## NSG1 – Neuronal vesicle trafficking-associated protein 1 in Homo sapiens

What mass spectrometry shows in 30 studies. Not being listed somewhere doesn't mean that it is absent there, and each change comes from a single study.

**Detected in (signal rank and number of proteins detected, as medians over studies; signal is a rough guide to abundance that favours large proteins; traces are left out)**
aqueous humor — #430 of 780 (1 study)
cerebrospinal fluid — #570 of 1100 (7 studies, 69 to 1000)
OCI-Ly1 cells — #3400 of 7900 (1 study)
K029A cells — #3500 of 6600 (1 study)
COR-L24 cells — #4100 of 8500 (1 study)
iPSC-derived neurons — #4100 of 7500 (2 studies, 3800 to 4500)
BE(2)-C cells — #4400 of 7400 (1 study)
Mast97 cells — #5500 of 8700 (1 study)
iPSC-derived dopaminergic neurons — #5800 of 8800 (1 study)
MAST109 cells — #5800 of 8700 (1 study)
iPSC-derived neural cells — #5700 of 8300 (1 study)
KCNR cells — #5900 of 8700 (1 study)
SH-SY5Y cells — #6000 of 8700 (1 study)
embryoid bodies — #6400 of 9500 (1 study)
induced pluripotent stem cells — #6600 of 9600 (1 study)
Merkel cell carcinoma xenograft tumor (Homo sapiens with Mus musculus) — #7400 of 11000 (1 study)

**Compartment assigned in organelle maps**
plasma membrane — iNeurons

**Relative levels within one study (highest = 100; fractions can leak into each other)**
SK-MEL-1 cells 100, SH-4 cells 5, G-361 cells 4, SK-MEL-3 cells 4, down to RPMI-7951 cells 1
COG-LL-317 cells 100, NALM-6 cells 91, KARPAS-45 cells 55, Kasumi-2 cells 55, down to COG-LL-394h cells 2
COR-L24 cells 100, KYSE-270 cells 1

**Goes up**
metabolite adjuvants vs without adjuvants, in human BE(2)-C neuroblastoma cells: 1.8-fold (n=3)
1% O2 vs 20% O2 for 7 days, in primary human coronary artery endothelial cells cultured for 7 days: quantified only in 1% O2 (n=5)
chloroquine vs untreated, in human Hap1 cells: 14-fold (n=2)
day 7 of neuronal differentiation vs undifferentiated iPSCs, in human KOLF2.1J iPSCs differentiated into neurons in culture: 4.1-fold (n=5)
day 10 of neuronal differentiation vs undifferentiated iPSCs, in human KOLF2.1J iPSCs differentiated into neurons in culture: 6-fold (n=5)
day 14 of neuronal differentiation vs undifferentiated iPSCs, in human KOLF2.1J iPSCs differentiated into neurons in culture: 9.1-fold (n=5)
day 21 of neuronal differentiation vs undifferentiated iPSCs, in human KOLF2.1J iPSCs differentiated into neurons in culture: 8.7-fold (n=5)
day 28 of neuronal differentiation vs undifferentiated iPSCs, in human KOLF2.1J iPSCs differentiated into neurons in culture: 10-fold (n=5)
pitavastatin (24 h) vs DMSO, in human K029A melanoma cells: 1.3-fold (n=3)
EZH2 inhibitor vs DMSO, in human OCI-Ly18 diffuse large B cell lymphoma cells: 1.7-fold (n=4)
DOT1L inhibitor plus EZH2 inhibitor vs DMSO, in human OCI-Ly18 diffuse large B cell lymphoma cells: 1.6-fold (n=4)
doxycycline-induced CDS2 knockout vs DMSO vehicle, in human OMM2.5 uveal melanoma cells expressing Cas9 with a doxycycline-inducible CDS2 sgRNA: 1.4-fold (n=3)

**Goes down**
day 1 vs day 0 of neuronal differentiation, in H9 human embryonic stem cells differentiating into induced neurons by NGN2 induction: 4.1-fold (n=2)
day 2 vs day 0 of neuronal differentiation, in H9 human embryonic stem cells differentiating into induced neurons by NGN2 induction: 14-fold (n=2)
day 4 vs day 0 of neuronal differentiation, in H9 human embryonic stem cells differentiating into induced neurons by NGN2 induction: 16-fold (n=2)
day 6 vs day 0 of neuronal differentiation, in H9 human embryonic stem cells differentiating into induced neurons by NGN2 induction: 17-fold (n=2); this study has 3 more such comparisons
HSV-1 (MOI 0.1, 5 days) vs mock infection, in human iPSC-derived (KOLF2.1J) neurons differentiated for 21 days: 1.6-fold (n=3)
chronic BRAF-inhibitor resistant vs parental, both DMSO-treated, in human K029A melanoma cells: 32-fold (n=3)
ALKAL2 (24 h) vs untreated, in human NB1 neuroblastoma cells: 1.6-fold (n=2)

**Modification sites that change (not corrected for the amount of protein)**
K11 ubiquitylation (diGly remnant) (P42857): GCN2 knockout vs AAVS1 control, both treated with azacytidine (4 h), in human HAP1 cells: 4.2-fold lower (n=3)
K3 ubiquitylation (diGly remnant) (P42857): GCN2 knockout vs AAVS1 control, both treated with azacytidine (4 h), in human HAP1 cells: 5.1-fold lower (n=3)
K49 ubiquitylation (diGly remnant) (P42857): GCN2 knockout vs AAVS1 control, both treated with azacytidine (4 h), in human HAP1 cells: 3.8-fold lower (n=3)